**Stearoylcholine**

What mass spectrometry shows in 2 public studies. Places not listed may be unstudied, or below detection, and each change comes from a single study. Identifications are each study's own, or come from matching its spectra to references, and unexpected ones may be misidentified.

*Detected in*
  blood serum (Homo sapiens) — 1 study
  blood serum (Homo sapiens with Plasmodium falciparum) — 1 study
  blood plasma (Mus musculus) — 1 study